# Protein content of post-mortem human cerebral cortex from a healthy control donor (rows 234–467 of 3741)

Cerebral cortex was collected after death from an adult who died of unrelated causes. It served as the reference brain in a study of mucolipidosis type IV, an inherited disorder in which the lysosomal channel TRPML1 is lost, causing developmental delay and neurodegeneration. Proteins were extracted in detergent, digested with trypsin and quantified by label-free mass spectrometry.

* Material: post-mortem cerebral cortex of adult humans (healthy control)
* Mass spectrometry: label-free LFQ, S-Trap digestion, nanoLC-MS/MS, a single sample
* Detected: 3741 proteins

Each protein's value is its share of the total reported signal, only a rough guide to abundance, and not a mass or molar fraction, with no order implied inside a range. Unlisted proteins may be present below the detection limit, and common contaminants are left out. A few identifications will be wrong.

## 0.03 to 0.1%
* Palmitoyl-protein thioesterase ABHD10, mitochondrial (ABHD10) [Q9NUJ1]
* Cytosolic acyl coenzyme A thioester hydrolase (ACOT7) [O00154]
* Actin-related protein 2 (ACTR2) [P61160]
* Adenosylhomocysteinase (AHCY) [P23526]
* Neuroblast differentiation-associated protein AHNAK (AHNAK) [Q09666]
* Adenylate kinase isoenzyme 1 (AK1) [P00568]
* Adenylate kinase 4, mitochondrial (AK4) [P27144]
* Aldo-keto reductase family 1 member B1 (AKR1B1) [P15121]
* Cytosolic 10-formyltetrahydrofolate dehydrogenase (ALDH1L1) [O75891]
* Delta-1-pyrroline-5-carboxylate dehydrogenase, mitochondrial (ALDH4A1) [P30038]
* Succinate-semialdehyde dehydrogenase, mitochondrial (ALDH5A1) [P51649]
* Alpha-aminoadipic semialdehyde dehydrogenase (ALDH7A1) [P49419]
* 4-trimethylaminobutyraldehyde dehydrogenase (ALDH9A1) [P49189]
* Annexin A5 (ANXA5) [P08758]
* AP-2 complex subunit alpha-2 (AP2A2) [O94973]
* AP-2 complex subunit mu (AP2M1) [Q96CW1]
* AP-2 complex subunit sigma (AP2S1) [P53680]
* ADP-ribosylation factor 1 (ARF1/ARF3) [P84077]
* Actin-related protein 2/3 complex subunit 2 (ARPC2) [O15144]
* Atlastin-1 (ATL1) [Q8WXF7]
* Sodium/potassium-transporting ATPase subunit beta-2 (ATP1B2) [P14415]
* Plasma membrane calcium-transporting ATPase 1 (ATP2B1) [P20020]
* Plasma membrane calcium-transporting ATPase 4 (ATP2B4) [P23634]
* ATP synthase F(1) complex subunit delta, mitochondrial (ATP5F1D) [P30049]
* ATP synthase F(0) complex subunit e, mitochondrial (ATP5ME) [P56385]
* V-type proton ATPase 16 kDa proteolipid subunit c (ATP6V0C) [P27449]
* V-type proton ATPase subunit C 1 (ATP6V1C1) [P21283]
* V-type proton ATPase subunit D (ATP6V1D) [Q9Y5K8]
* Phospholipid-transporting ATPase IA (ATP8A1) [Q9Y2Q0]
* Brevican core protein (BCAN) [Q96GW7]
* Myc box-dependent-interacting protein 1 (BIN1) [O00499]
* Carbonic anhydrase 2 (CA2) [P00918]
* Voltage-dependent calcium channel subunit alpha-2/delta-1 (CACNA2D1) [P54289]
* Cell adhesion molecule 2 (CADM2) [Q8N3J6]
* Calcium-dependent secretion activator 1 (CADPS) [Q9ULU8]
* Calcium/calmodulin-dependent protein kinase type II subunit beta (CAMK2B) [Q13554]
* Calcium/calmodulin-dependent protein kinase type II subunit delta (CAMK2D) [Q13557]
* CaM kinase-like vesicle-associated protein (CAMKV) [Q8NCB2]
* Adenylyl cyclase-associated protein 2 (CAP2) [P40123]
* F-actin-capping protein subunit alpha-2 (CAPZA2) [P47755]
* F-actin-capping protein subunit beta (CAPZB) [P47756]
* Coiled-coil domain-containing protein 136 (CCDC136) [Q96JN2]
* T-complex protein 1 subunit beta (CCT2) [P78371]
* T-complex protein 1 subunit gamma (CCT3) [P49368]
* T-complex protein 1 subunit epsilon (CCT5) [P48643]
* T-complex protein 1 subunit zeta (CCT6A) [P40227]
* T-complex protein 1 subunit eta (CCT7) [Q99832]
* Leukocyte surface antigen CD47 (CD47) [Q08722]
* CD59 glycoprotein (CD59) [P13987]
* CD9 antigen (CD9) [P21926]
* Claudin-11 (CLDN11) [O75508]
* Clathrin light chain A (CLTA) [P09496]
* Clathrin light chain B (CLTB) [P09497]
* Clusterin (CLU) [P10909]
* Contactin-associated protein 1 (CNTNAP1) [P78357]
* Coronin-1A (CORO1A) [P31146]
* Cytochrome c oxidase subunit 5A, mitochondrial (COX5A) [P20674]
* Cytochrome c oxidase subunit 6B1 (COX6B1) [P14854]
* Cytochrome c oxidase subunit 6C (COX6C) [P09669]
* Cysteine and glycine-rich protein 1 (CSRP1) [P21291]
* Catenin alpha-2 (CTNNA2) [P26232]
* Catenin beta-1 (CTNNB1) [P35222]
* Cathepsin D (CTSD) [P07339]
* Cytochrome c1, heme protein, mitochondrial (CYC1) [P08574]
* Acyl-CoA-binding protein (DBI) [P07108]
* Drebrin (DBN1) [Q16643]
* Serine/threonine-protein kinase DCLK1 (DCLK1) [O15075]
* Dynactin subunit 1 (DCTN1) [Q14203]
* Dynactin subunit 2 (DCTN2) [Q13561]
* D-dopachrome decarboxylase (DDT/DDTL) [P30046]
* Dihydrolipoyllysine-residue acetyltransferase component of pyruvate dehydrogenase complex, mitochondrial (DLAT) [P10515]
* Disks large homolog 4 (DLG4) [P78352]
* Dihydrolipoyllysine-residue succinyltransferase component of 2-oxoglutarate dehydrogenase complex, mitochondrial (DLST) [P36957]
* Dematin (DMTN) [Q08495]
* DmX-like protein 2 (DMXL2) [Q8TDJ6]
* Dynamin-1-like protein (DNM1L) [O00429]
* Dynamin-3 (DNM3) [Q9UQ16]
* A-type potassium channel modulatory protein DPP6 (DPP6) [P42658]
* Dihydropyrimidinase-related protein 4 (DPYSL4) [O14531]
* Enoyl-CoA hydratase, mitochondrial (ECHS1) [P30084]
* Elongation factor 1-alpha 1 (EEF1A1/EEF1A1P5) [P68104]
* Elongation factor 1-gamma (EEF1G) [P26641]
* Eukaryotic initiation factor 4A-II (EIF4A2) [Q14240]
* Electron transfer flavoprotein subunit beta (ETFB) [P38117]
* Fatty acid-binding protein, heart (FABP3) [P05413]
* Constitutive coactivator of PPAR-gamma-like protein 2 (FAM120C) [Q9NX05]
* Phenylalanine--tRNA ligase alpha subunit (FARSA) [Q9Y285]
* F-box only protein 2 (FBXO2) [Q9UK22]
* Fumarate hydratase, mitochondrial (FH) [P07954]
* Peptidyl-prolyl cis-trans isomerase FKBP1A (FKBP1A) [P62942]
* Peptidyl-prolyl cis-trans isomerase FKBP4 (FKBP4) [Q02790]
* Ferritin light chain (FTL) [P02792]
* Neutral alpha-glucosidase AB (GANAB) [Q14697]
* Ganglioside-induced differentiation-associated protein 1 (GDAP1) [Q8TB36]
* Rab GDP dissociation inhibitor beta (GDI2) [P50395]
* Gap junction alpha-1 protein (GJA1) [P17302]
* Guanine nucleotide-binding protein G(i) subunit alpha-2 (GNAI2) [P04899]
* Guanine nucleotide-binding protein G(s) subunit alpha isoforms short (GNAS) [P63092]
* Guanine nucleotide-binding protein G(I)/G(S)/G(T) subunit beta-1 (GNB1) [P62873]
* Glycerol-3-phosphate dehydrogenase, mitochondrial (GPD2) [P43304]
* Gelsolin (GSN) [P06396]
* Glutathione S-transferase Mu 3 (GSTM3) [P21266]
* Glutathione S-transferase omega-1 (GSTO1) [P78417]
* Trifunctional enzyme subunit alpha, mitochondrial (HADHA) [P40939]
* Trifunctional enzyme subunit beta, mitochondrial (HADHB) [P55084]
* Hydroxyacylglutathione hydrolase, mitochondrial (HAGH) [Q16775]
* Hyaluronan and proteoglycan link protein 2 (HAPLN2) [Q9GZV7]
* Heterogeneous nuclear ribonucleoprotein A1 (HNRNPA1/HNRNPA1L2) [P09651]
* Heterogeneous nuclear ribonucleoprotein A3 (HNRNPA3) [P51991]
* Heterogeneous nuclear ribonucleoprotein K (HNRNPK) [P61978]
* Heat shock 70 kDa protein 4 (HSPA4) [P34932]
* Heat shock protein 105 kDa (HSPH1) [Q92598]
* Kelch repeat and BTB domain-containing protein 11 (KBTBD11) [O94819]
* Uncharacterized protein KIAA0513 (KIAA0513) [O60268]
* Glutathione S-transferase LANCL1 (LANCL1) [O43813]
* LIM and SH3 domain protein 1 (LASP1) [Q14847]
* Mitochondrial proton/calcium exchanger protein (LETM1) [O95202]
* Protein lin-7 homolog C (LIN7C) [Q9NUP9]
* Prelamin-A/C (LMNA) [P02545]
* Lamin-B2 (LMNB2) [Q03252]
* Leucine-rich PPR motif-containing protein, mitochondrial (LRPPRC) [P42704]
* Limbic system-associated membrane protein (LSAMP) [Q13449]
* Microtubule-actin cross-linking factor 1, isoforms 1/2/3/4/5 (MACF1) [Q9UPN3]
* Myelin-associated glycoprotein (MAG) [P20916]
* Amine oxidase [flavin-containing] B (MAOB) [P27338]
* Dual specificity mitogen-activated protein kinase kinase 1 (MAP2K1) [Q02750]
* Microtubule-associated protein RP/EB family member 2 (MAPRE2) [Q15555]
* Microtubule-associated protein RP/EB family member 3 (MAPRE3) [Q9UPY8]
* Matrin-3 (MATR3) [P43243]
* Mitochondrial carrier homolog 2 (MTCH2) [Q9Y6C9]
* Myosin-10 (MYH10) [P35580]
* Myosin-9 (MYH9) [P35579]
* Alpha-soluble NSF attachment protein (NAPA) [P54920]
* Gamma-soluble NSF attachment protein (NAPG) [Q99747]
* Neural cell adhesion molecule 2 (NCAM2) [O15394]
* Neurocan core protein (NCAN) [O14594]
* Neurochondrin (NCDN) [Q9UBB6]
* Nck-associated protein 1 (NCKAP1) [Q9Y2A7]
* Protein NDRG1 (NDRG1) [Q92597]
* NADH dehydrogenase [ubiquinone] 1 alpha subcomplex subunit 10, mitochondrial (NDUFA10) [O95299]
* NADH dehydrogenase [ubiquinone] 1 alpha subcomplex subunit 12 (NDUFA12) [Q9UI09]
* NADH dehydrogenase [ubiquinone] 1 alpha subcomplex subunit 13 (NDUFA13) [Q9P0J0]
* Cytochrome c oxidase subunit NDUFA4 (NDUFA4) [O00483]
* NADH dehydrogenase [ubiquinone] 1 alpha subcomplex subunit 9, mitochondrial (NDUFA9) [Q16795]
* NADH dehydrogenase [ubiquinone] 1 beta subcomplex subunit 10 (NDUFB10) [O96000]
* NADH dehydrogenase [ubiquinone] 1 beta subcomplex subunit 4 (NDUFB4) [O95168]
* NADH dehydrogenase [ubiquinone] iron-sulfur protein 4, mitochondrial (NDUFS4) [O43181]
* NADH dehydrogenase [ubiquinone] iron-sulfur protein 6, mitochondrial (NDUFS6) [O75380]
* Nucleoside diphosphate kinase A (NME1) [P15531]
* 2-oxoglutarate dehydrogenase complex component E1 (OGDH) [Q02218]
* Obg-like ATPase 1 (OLA1) [Q9NTK5]
* Oligodendrocyte-myelin glycoprotein (OMG) [P23515]
* Opioid-binding protein/cell adhesion molecule (OPCML) [Q14982]
* Ubiquitin thioesterase OTUB1 (OTUB1) [Q96FW1]
* Oxidation resistance protein 1 (OXR1) [Q8N573]
* Platelet-activating factor acetylhydrolase IB subunit beta (PAFAH1B1) [P43034]
* Paralemmin-1 (PALM) [O75781]
* Pyruvate carboxylase, mitochondrial (PC) [P11498]
* Protein-L-isoaspartate(D-aspartate) O-methyltransferase (PCMT1) [P22061]
* ProSAAS (PCSK1N) [Q9UHG2]
* Programmed cell death 6-interacting protein (PDCD6IP) [Q8WUM4]
* Pyruvate dehydrogenase E1 component subunit beta, mitochondrial (PDHB) [P11177]
* Protein disulfide-isomerase A3 (PDIA3) [P30101]
* Pyridoxal kinase (PDXK) [O00764]
* Chronophin (PDXP) [Q96GD0]
* ATP-dependent 6-phosphofructokinase, liver type (PFKL) [P17858]
* 6-phosphogluconate dehydrogenase, decarboxylating (PGD) [P52209]
* Phosphoglucomutase-1 (PGM1) [P36871]
* Glucose 1,6-bisphosphate synthase (PGM2L1) [Q6PCE3]
* PHD finger protein 24 (PHF24) [Q9UPV7]
* D-3-phosphoglycerate dehydrogenase (PHGDH) [O43175]
* Protein phosphatase 1 regulatory subunit 7 (PPP1R7) [Q15435]
* Protein phosphatase 3 catalytic subunit alpha (PPP3CA) [Q08209]
* Thioredoxin-dependent peroxide reductase, mitochondrial (PRDX3) [P30048]
* Protein kinase C gamma type (PRKCG) [P05129]
* Proline-rich transmembrane protein 2 (PRRT2) [Q7Z6L0]
* Phosphoserine aminotransferase (PSAT1) [Q9Y617]
* PH and SEC7 domain-containing protein 3 (PSD3) [Q9NYI0]
* Receptor-type tyrosine-protein phosphatase zeta (PTPRZ1) [P23471]
* Glycogen phosphorylase, muscle form (PYGM) [P11217]
* Ras-related protein Rab-10 (RAB10) [P61026]
* Ras-related protein Rab-11B (RAB11B/RAB11A) [Q15907]
* Ras-related protein Rab-14 (RAB14) [P61106]
* Ras-related protein Rab-7a (RAB7A) [P51149]
* Ras-related C3 botulinum toxin substrate 1 (RAC1/RAC2) [P63000]
* GTP-binding nuclear protein Ran (RAN) [P62826]
* Rap1 GTPase-GDP dissociation stimulator 1 (RAP1GDS1) [P52306]
* Receptor expression-enhancing protein 5 (REEP5) [Q00765]
* Rabphilin-3A (RPH3A) [Q9Y2J0]
* Protein S100-A1 (S100A1) [P23297]
* Succinate dehydrogenase [ubiquinone] iron-sulfur subunit, mitochondrial (SDHB) [P21912]
* Septin-11 (SEPTIN11) [Q9NVA2]
* Septin-8 (SEPTIN8) [Q92599]
* Septin-9 (SEPTIN9) [Q9UHD8]
* Sideroflexin-1 (SFXN1) [Q9H9B4]
* Sideroflexin-3 (SFXN3) [Q9BWM7]
* NAD-dependent protein deacetylase sirtuin-2 (SIRT2) [Q8IXJ6]
* Solute carrier family 12 member 5 (SLC12A5) [Q9H2X9]
* Vesicular glutamate transporter 1 (SLC17A7) [Q9P2U7]
* Excitatory amino acid transporter 1 (SLC1A3) [P43003]
* Mitochondrial 2-oxoglutarate/malate carrier protein (SLC25A11) [Q02978]
* Electrogenic aspartate/glutamate antiporter SLC25A12, mitochondrial (SLC25A12) [O75746]
* Mitochondrial glutamate carrier 1 (SLC25A22) [Q9H936]
* ADP/ATP translocase 3 (SLC25A6) [P12236]
* Sodium/calcium exchanger 2 (SLC8A2) [Q9UPR5]
* Clathrin coat assembly protein AP180 (SNAP91) [O60641]
* Beta-synuclein (SNCB) [Q16143]
* Gamma-synuclein (SNCG) [O76070]
* Staphylococcal nuclease domain-containing protein 1 (SND1) [Q7KZF4]
* Hsc70-interacting protein (ST13/ST13P4/ST13P5) [P50502]
* Stathmin (STMN1) [P16949]
* Ras/Rap GTPase-activating protein SynGAP (SYNGAP1) [Q96PV0]
* Synaptogyrin-1 (SYNGR1) [O43759]
* Synaptogyrin-3 (SYNGR3) [O43761]
* Transaldolase (TALDO1) [P37837]
* T-complex protein 1 subunit alpha (TCP1) [P17987]
* Serotransferrin (TF) [P02787]
* Talin-2 (TLN2) [Q9Y4G6]
* Tropomodulin-2 (TMOD2) [Q9NZR1]
* Mitochondrial import receptor subunit TOM70 (TOMM70) [O94826]
* Tropomyosin alpha-3 chain (TPM3) [P06753]
* Tripartite motif-containing protein 2 (TRIM2) [Q9C040]
* Tubulin beta-3 chain (TUBB3) [Q13509]
* Thioredoxin (TXN) [P10599]
* Ubiquitin-conjugating enzyme E2 N (UBE2N/UBE2NL) [P61088]
* Cytochrome b-c1 complex subunit 7 (UQCRB) [P14927]
* Cytochrome b-c1 complex subunit 8 (UQCRQ) [O14949]
* Ubiquitin carboxyl-terminal hydrolase 5 (USP5) [P45974]
* Vesicle-associated membrane protein 2 (VAMP2) [P63027]
* Vesicle-associated membrane protein-associated protein A (VAPA) [Q9P0L0]
* Non-selective voltage-gated ion channel VDAC3 (VDAC3) [Q9Y277]
* Vacuolar protein sorting-associated protein 35 (VPS35) [Q96QK1]
* WD repeat-containing protein 1 (WDR1) [O75083]
* 14-3-3 protein beta/alpha (YWHAB) [P31946]